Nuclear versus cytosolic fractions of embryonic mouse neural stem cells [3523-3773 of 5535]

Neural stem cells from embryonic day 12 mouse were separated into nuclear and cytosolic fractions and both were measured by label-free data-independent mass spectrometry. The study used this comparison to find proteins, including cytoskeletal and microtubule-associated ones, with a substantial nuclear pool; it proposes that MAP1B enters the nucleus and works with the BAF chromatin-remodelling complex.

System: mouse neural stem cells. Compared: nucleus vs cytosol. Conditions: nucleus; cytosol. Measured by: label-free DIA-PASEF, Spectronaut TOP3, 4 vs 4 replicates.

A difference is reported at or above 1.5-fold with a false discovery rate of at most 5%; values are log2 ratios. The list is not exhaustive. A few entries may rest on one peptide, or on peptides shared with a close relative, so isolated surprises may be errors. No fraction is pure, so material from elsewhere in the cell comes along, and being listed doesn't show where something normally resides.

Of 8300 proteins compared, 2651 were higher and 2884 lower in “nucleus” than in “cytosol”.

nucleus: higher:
Gene	Protein	Log2 fold change	Replicates agreeing
Znf32	Zinc finger protein 32	+1.3	4/4
Ppwd1	Peptidylprolyl isomerase domain and WD repeat-containing protein 1	+1.3	4/4
Letm1	Mitochondrial proton/calcium exchanger protein	+1.3	4/4
Lnpk	Endoplasmic reticulum junction formation protein lunapark	+1.3	4/4
Sox5	Transcription factor SOX-5	+1.3	4/4
Pclo	Protein piccolo	+1.3	3/3
Klf16	Krueppel-like factor 16	+1.3	4/4
Pitpnm2	Membrane-associated phosphatidylinositol transfer protein 2	+1.3	4/4
Lamc3	Laminin subunit gamma-3	+1.3	3/3
Akna	Microtubule organization protein AKNA	+1.3	4/4
Pf4	Platelet factor 4	+1.3	4/4
P0C913	Overexpressed in colon carcinoma 1 protein homolog	+1.3	4/4
Ebf3	Transcription factor COE3	+1.3	4/4
Pbx1	Pre-B-cell leukemia transcription factor 1	+1.3	4/4
Dipk2a	Divergent protein kinase domain 2A	+1.3	4/4
Nup37	Nucleoporin Nup37	+1.3	4/4
Kdelr2	ER lumen protein-retaining receptor 2	+1.3	4/4
Jak1	Tyrosine-protein kinase JAK1	+1.3	4/4
Zfp809	Zinc finger protein 809	+1.3	4/4
Apool	MICOS complex subunit Mic27	+1.3	4/4
Ddx54	ATP-dependent RNA helicase DDX54	+1.3	4/4
Taf13	Transcription initiation factor TFIID subunit 13	+1.3	4/4
Galnt16	Polypeptide N-acetylgalactosaminyltransferase 16	+1.3	4/4
Gstm2	Glutathione S-transferase Mu 2	+1.3	3/3
Kri1	Protein KRI1 homolog	+1.3	4/4
Ppm1l	Protein phosphatase 1L	+1.3	4/4
Engase	Cytosolic endo-beta-N-acetylglucosaminidase	+1.3	4/4
Mgat2	Alpha-1,6-mannosyl-glycoprotein 2-beta-N-acetylglucosaminyltransferase	+1.3	4/4
Pisd	Phosphatidylserine decarboxylase proenzyme, mitochondrial	+1.3	4/4
Dlgap5	Disks large-associated protein 5	+1.3	4/4
Ccdc177	Coiled-coil domain-containing protein 177	+1.3	4/4
Taf10	Transcription initiation factor TFIID subunit 10	+1.3	4/4
Zfp91	E3 ubiquitin-protein ligase ZFP91	+1.3	4/4
Prorp	Mitochondrial ribonuclease P catalytic subunit	+1.3	4/4
Dcn	Decorin	+1.3	2/2
Tfdp1	Transcription factor Dp-1	+1.3	4/4
Tjp1	Tight junction protein 1	+1.3	4/4
Hnrnpab	Heterogeneous nuclear ribonucleoprotein A/B	+1.3	4/4
Cct6a	T-complex protein 1 subunit zeta	+1.3	4/4
Papolg	Poly(A) polymerase gamma	+1.3	4/4
Pgs1	CDP-diacylglycerol--glycerol-3-phosphate 3-phosphatidyltransferase, mitochondrial	+1.3	4/4
Cdh11	Cadherin-11	+1.3	4/4
Nnat	Neuronatin	+1.3	4/4
Slc12a7	Solute carrier family 12 member 7	+1.3	4/4
Stxbp2	Syntaxin-binding protein 2	+1.3	4/4
Cln8	Protein CLN8	+1.3	3/3
Por	NADPH--cytochrome P450 reductase	+1.3	4/4
Trim41	E3 ubiquitin-protein ligase TRIM41	+1.3	4/4
Rbbp6	E3 ubiquitin-protein ligase RBBP6	+1.3	4/4
Tmem120a	Transmembrane protein 120A	+1.3	4/4
Sptbn1	Spectrin beta chain, non-erythrocytic 1	+1.3	4/4
Wls	Protein wntless homolog	+1.3	4/4
Gas1	Growth arrest-specific protein 1	+1.3	4/4
Cbx1	Chromobox protein homolog 1	+1.3	4/4
Dtnb	Dystrobrevin beta	+1.3	4/4
Lin37	Protein lin-37 homolog	+1.3	4/4
Rbm7	RNA-binding protein 7	+1.3	4/4
Cggbp1	CGG triplet repeat-binding protein 1	+1.3	4/4
Tbc1d12	TBC1 domain family member 12	+1.3	4/4
Bcs1l	Mitochondrial chaperone BCS1	+1.3	4/4
Cd99l2	CD99 antigen-like protein 2	+1.3	4/4
Nfasc	Neurofascin	+1.3	4/4
Tada1	Transcriptional adapter 1	+1.3	4/4
Med16	Mediator of RNA polymerase II transcription subunit 16	+1.3	4/4
Bcap31	B-cell receptor-associated protein 31	+1.3	4/4
Pex16	Peroxisomal membrane protein PEX16	+1.3	4/4
Bach2	Transcription regulator protein BACH2	+1.3	4/4
Hnrnpf	Heterogeneous nuclear ribonucleoprotein F	+1.3	4/4
Tysnd1	Peroxisomal leader peptide-processing protease	+1.3	4/4
Amot	Angiomotin	+1.3	4/4
Pagr1a	PAXIP1-associated glutamate-rich protein 1A	+1.3	4/4
Ep300	Histone acetyltransferase p300	+1.3	4/4
Proser1	Proline and serine-rich protein 1	+1.3	4/4
Ptrh2	Peptidyl-tRNA hydrolase 2, mitochondrial	+1.3	4/4
Plcb1	1-phosphatidylinositol 4,5-bisphosphate phosphodiesterase beta-1	+1.3	4/4
Cep41	Centrosomal protein of 41 kDa	+1.3	4/4
Lsr	Lipolysis-stimulated lipoprotein receptor	+1.3	4/4
Nvl	Nuclear valosin-containing protein-like	+1.3	4/4
Smpdl3b	Acid sphingomyelinase-like phosphodiesterase 3b	+1.3	4/4
Agps	Alkyldihydroxyacetonephosphate synthase, peroxisomal	+1.3	4/4
Scaf1	Splicing factor, arginine/serine-rich 19	+1.3	4/4
Ndufa3	NADH dehydrogenase [ubiquinone] 1 alpha subcomplex subunit 3	+1.3	4/4
Lrig1	Leucine-rich repeats and immunoglobulin-like domains protein 1	+1.3	4/4
Odf2	Outer dense fiber protein 2	+1.3	4/4
Cldn12	Claudin-12	+1.3	4/4
Nxt2	NTF2-related export protein 2	+1.3	4/4
Tgfbr1	TGF-beta receptor type-1	+1.3	4/4
Zmat5	Zinc finger matrin-type protein 5	+1.3	4/4
Znf629	Zinc finger protein 629	+1.3	4/4
Cyp2e1	Cytochrome P450 2E1	+1.3	3/3
Lrp1b	Low-density lipoprotein receptor-related protein 1B	+1.3	4/4
Nlgn3	Neuroligin-3	+1.3	4/4
Zc3h4	Zinc finger CCCH domain-containing protein 4	+1.3	4/4
Uggt1	UDP-glucose:glycoprotein glucosyltransferase 1	+1.3	4/4
Ptpn13	Tyrosine-protein phosphatase non-receptor type 13	+1.3	4/4
Ppil2	RING-type E3 ubiquitin-protein ligase PPIL2	+1.3	4/4
Fut11	GDP-fucose protein O-fucosyltransferase 4	+1.3	4/4
Ttc14	Tetratricopeptide repeat protein 14	+1.3	4/4
Usf1	Upstream stimulatory factor 1	+1.3	4/4
Rpl7l1	Large ribosomal subunit protein uL30-like 1	+1.3	4/4
Acvr1	Activin receptor type-1	+1.3	4/4
Sppl2b	Signal peptide peptidase-like 2B	+1.3	4/4
Hyou1	Hypoxia up-regulated protein 1	+1.3	4/4
Tmed4	Transmembrane emp24 domain-containing protein 4	+1.3	4/4
B4galnt4	N-acetyl-beta-glucosaminyl-glycoprotein 4-beta-N-acetylgalactosaminyltransferase 1	+1.3	3/3
Camlg	Guided entry of tail-anchored proteins factor CAMLG	+1.3	4/4
Col18a1	Collagen alpha-1(XVIII) chain	+1.2	4/4
Tbr1	T-box brain protein 1	+1.2	4/4
Nf2	Merlin	+1.2	4/4
Polg	DNA polymerase subunit gamma-1	+1.2	4/4
Ddx52	Probable ATP-dependent RNA helicase DDX52	+1.2	4/4
Raver2	Ribonucleoprotein PTB-binding 2	+1.2	4/4
Mpp7	MAGUK p55 subfamily member 7	+1.2	4/4
Reck	Reversion-inducing cysteine-rich protein with Kazal motifs	+1.2	4/4
Micu1	Calcium uptake protein 1, mitochondrial	+1.2	4/4
Fdft1	Squalene synthase	+1.2	4/4
Pdzd8	PDZ domain-containing protein 8	+1.2	4/4
Pdha1	Pyruvate dehydrogenase E1 component subunit alpha, somatic form, mitochondrial	+1.2	4/4
Ap2a2	AP-2 complex subunit alpha-2	+1.2	4/4
Sp2	Transcription factor Sp2	+1.2	4/4
Mboat7	Membrane-bound acylglycerophosphatidylinositol O-acyltransferase MBOAT7	+1.2	4/4
Chid1	Chitinase domain-containing protein 1	+1.2	4/4
Slc23a2	Solute carrier family 23 member 2	+1.2	4/4
Flot1	Flotillin-1	+1.2	4/4
Abcf3	ATP-binding cassette sub-family F member 3	+1.2	4/4
Rp2	Protein XRP2	+1.2	4/4

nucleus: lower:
Symbol	Protein	Log2 fold change	Replicates agreeing
Fcho1	F-BAR domain only protein 1	-1.6	2/2
Lrsam1	E3 ubiquitin-protein ligase LRSAM1	-1.6	3/3
Ampd2	AMP deaminase 2	-1.6	4/4
Ralgps2	Ras-specific guanine nucleotide-releasing factor RalGPS2	-1.6	4/4
Fem1b	Protein fem-1 homolog B	-1.6	4/4
Repin1	DNA-binding protein REPIN1	-1.6	4/4
Trpc4ap	Short transient receptor potential channel 4-associated protein	-1.6	4/4
Rps3	Small ribosomal subunit protein uS3	-1.6	4/4
Ythdf3	YTH domain-containing family protein 3	-1.6	4/4
Vps18	Vacuolar protein sorting-associated protein 18 homolog	-1.6	4/4
Spc24	Kinetochore protein Spc24	-1.6	4/4
Pef1	Peflin	-1.6	4/4
Fam83d	Protein FAM83D	-1.6	3/3
Zc3h15	Zinc finger CCCH domain-containing protein 15	-1.6	4/4
Sh3gl2	Endophilin-A1	-1.6	2/2
Rpl22	Large ribosomal subunit protein eL22	-1.6	4/4
Otud4	OTU domain-containing protein 4	-1.6	4/4
Babam1	BRISC and BRCA1-A complex member 1	-1.6	4/4
Nmt2	Glycylpeptide N-tetradecanoyltransferase 2	-1.6	4/4
Ankrd17	Ankyrin repeat domain-containing protein 17	-1.6	4/4
Rps14	Small ribosomal subunit protein uS11	-1.6	4/4
Paics	Bifunctional phosphoribosylaminoimidazole carboxylase/phosphoribosylaminoimidazole succinocarboxamide synthetase	-1.6	4/4
Myh9	Myosin-9	-1.6	4/4
Parg	Poly(ADP-ribose) glycohydrolase	-1.6	4/4
Setd3	Actin-histidine N-methyltransferase	-1.6	4/4
Usp25	Ubiquitin carboxyl-terminal hydrolase 25	-1.6	3/3
Dtl	Denticleless protein homolog	-1.6	4/4
Mylk	Myosin light chain kinase, smooth muscle	-1.6	4/4
Ddx6	Probable ATP-dependent RNA helicase DDX6	-1.6	4/4
Xrcc3	DNA repair protein XRCC3	-1.6	2/2
Naa30	N-alpha-acetyltransferase 30	-1.6	4/4
Wdr13	WD repeat-containing protein 13	-1.6	4/4
Heatr6	HEAT repeat-containing protein 6	-1.6	4/4
Dhx57	Putative ATP-dependent RNA helicase DHX57	-1.6	4/4
Hmmr	Hyaluronan mediated motility receptor	-1.6	4/4
Tsen2	tRNA-splicing endonuclease subunit Sen2	-1.6	3/3
Grn	Progranulin	-1.6	4/4
Narf	Nuclear prelamin A recognition factor	-1.6	3/3
Tnpo1	Transportin-1	-1.6	4/4
Kif21b	Kinesin-like protein KIF21B	-1.6	4/4
Me1	NADP-dependent malic enzyme	-1.6	4/4
Rad51c	DNA repair protein RAD51 homolog 3	-1.6	3/3
Prdx5	Peroxiredoxin-5, mitochondrial	-1.6	4/4
Prkag2	5'-AMP-activated protein kinase subunit gamma-2	-1.6	3/3
Aip	AH receptor-interacting protein	-1.6	4/4
Maf1	Repressor of RNA polymerase III transcription MAF1 homolog	-1.6	3/3
Xrcc4	DNA repair protein XRCC4	-1.6	4/4
Gemin2	Gem-associated protein 2	-1.6	4/4
Ecd	Protein ecdysoneless homolog	-1.6	4/4
Fsd1l	FSD1-like protein	-1.6	4/4
Fgd4	FYVE, RhoGEF and PH domain-containing protein 4	-1.6	4/4
Avl9	Late secretory pathway protein AVL9 homolog	-1.6	3/3
Kif5c	Kinesin heavy chain isoform 5C	-1.6	4/4
Tti2	TELO2-interacting protein 2	-1.6	4/4
Znhit2	Zinc finger HIT domain-containing protein 2	-1.6	4/4
Flad1	FAD synthase	-1.6	4/4
Hs1bp3	HCLS1-binding protein 3	-1.6	4/4
Rps12	Small ribosomal subunit protein eS12	-1.6	4/4
Mapt	Microtubule-associated protein tau	-1.6	4/4
Nmt1	Glycylpeptide N-tetradecanoyltransferase 1	-1.6	4/4
Smug1	Single-strand selective monofunctional uracil DNA glycosylase	-1.6	3/3
Eipr1	EARP and GARP complex-interacting protein 1	-1.6	4/4
Maged1	Melanoma-associated antigen D1	-1.6	4/4
Strn3	Striatin-3	-1.6	4/4
Kctd5	BTB/POZ domain-containing protein KCTD5	-1.6	4/4
Copa	Coatomer subunit alpha	-1.6	4/4
Rnf10	E3 ubiquitin-protein ligase RNF10	-1.6	2/2
Myh14	Myosin-14	-1.6	4/4
Hspa8	Heat shock cognate 71 kDa protein	-1.6	4/4
Eif5b	Eukaryotic translation initiation factor 5B	-1.6	4/4
Efhd2	EF-hand domain-containing protein D2	-1.6	4/4
Ascc1	Activating signal cointegrator 1 complex subunit 1	-1.6	4/4
Gtf2a1	Transcription initiation factor IIA subunit 1	-1.6	4/4
Dip2b	Disco-interacting protein 2 homolog B	-1.6	4/4
Kif1c	Kinesin-like protein KIF1C	-1.6	4/4
Cops4	COP9 signalosome complex subunit 4	-1.6	4/4
Mpst	3-mercaptopyruvate sulfurtransferase	-1.6	4/4
Lipg	Endothelial lipase	-1.6	2/2
Tango6	Transport and Golgi organization protein 6 homolog	-1.6	4/4
Tubb1	Tubulin beta-1 chain	-1.6	4/4
Usp34	Ubiquitin carboxyl-terminal hydrolase 34	-1.6	4/4
Ajuba	LIM domain-containing protein ajuba	-1.6	4/4
Dnaja1	DnaJ homolog subfamily A member 1	-1.6	4/4
Prrc2a	Protein PRRC2A	-1.6	4/4
Hdac5	Histone deacetylase 5	-1.6	3/3
Fam120c	Constitutive coactivator of PPAR-gamma-like protein 2	-1.6	4/4
Dgkz	Diacylglycerol kinase zeta	-1.6	4/4
Rchy1	RING finger and CHY zinc finger domain-containing protein 1	-1.6	2/2
Sgtb	Small glutamine-rich tetratricopeptide repeat-containing protein beta	-1.6	3/3
Larp4	La-related protein 4	-1.6	4/4
Ccdc97	Coiled-coil domain-containing protein 97	-1.6	4/4
Ago1	Protein argonaute-1	-1.6	4/4
Snap47	Synaptosomal-associated protein 47	-1.6	4/4
Tubb5	Tubulin beta-5 chain	-1.6	4/4
Dpysl4	Dihydropyrimidinase-related protein 4	-1.6	4/4
Ube2e2	Ubiquitin-conjugating enzyme E2 E2	-1.6	3/3
Peg10	Retrotransposon-derived protein PEG10	-1.6	2/2
Rsbn1	Lysine-specific demethylase 9	-1.6	4/4
Klhdc3	Kelch domain-containing protein 3	-1.6	3/3
Rttn	Rotatin	-1.5	4/4
Hspe1	10 kDa heat shock protein, mitochondrial	-1.5	4/4
Uso1	General vesicular transport factor p115	-1.5	4/4
Ap3s1	AP-3 complex subunit sigma-1	-1.5	4/4
Map1s	Microtubule-associated protein 1S	-1.5	4/4
Kti12	Protein KTI12 homolog	-1.5	4/4
Fez1	Fasciculation and elongation protein zeta-1	-1.5	4/4
Armc7	Armadillo repeat-containing protein 7	-1.5	3/3
Samd4b	Protein Smaug homolog 2	-1.5	4/4
Wdr7	WD repeat-containing protein 7	-1.5	4/4
Eef1a2	Elongation factor 1-alpha 2	-1.5	4/4
Q8K039	Uncharacterized protein KIAA1143 homolog	-1.5	3/3
Rnf220	E3 ubiquitin-protein ligase Rnf220	-1.5	4/4
Rtcb	RNA-splicing ligase RtcB homolog	-1.5	4/4
Cntnap4	Contactin-associated protein-like 4	-1.5	2/2
Map2k2	Dual specificity mitogen-activated protein kinase kinase 2	-1.5	4/4
Eif2d	Eukaryotic translation initiation factor 2D	-1.5	4/4
Strip1	Striatin-interacting protein 1	-1.5	4/4
Cops6	COP9 signalosome complex subunit 6	-1.5	4/4
Dennd2a	DENN domain-containing protein 2A	-1.5	4/4
Bloc1s2	Biogenesis of lysosome-related organelles complex 1 subunit 2	-1.5	4/4
Tom1l2	TOM1-like protein 2	-1.5	4/4
Wfs1	Wolframin	-1.5	4/4
Ranbp10	Ran-binding protein 10	-1.5	4/4
Tgfbrap1	Transforming growth factor-beta receptor-associated protein 1	-1.5	3/3
Lcp1	Plastin-2	-1.5	4/4